# CHLRE_13g578650v5 NAD(P)-binding domain-containing protein in Chlamydomonas reinhardtii

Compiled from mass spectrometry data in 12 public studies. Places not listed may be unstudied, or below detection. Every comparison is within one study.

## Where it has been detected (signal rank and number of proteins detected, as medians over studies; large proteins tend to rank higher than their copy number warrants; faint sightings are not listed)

  cultured cells  #1100 of 2600 (11 studies, middle half 840 to 1500)

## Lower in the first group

  Chlamydomonas reinhardtii CC-4349 cells grown photoautotrophically; very low CO2 (24 h) vs high CO2, in wild type: 2.4× (n=6)
  Chlamydomonas reinhardtii CC-4349 cells grown photoautotrophically; very low CO2 (24 h) vs high CO2, in CP12 deletion mutant: 2.5× (n=6)

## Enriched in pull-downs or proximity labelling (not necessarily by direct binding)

  anti-HA pull-downs from Chlamydomonas reinhardtii cells; HA-tagged uS3 pull-down (chloramphenicol) vs wild-type untagged control pull-down: 54× (n=3)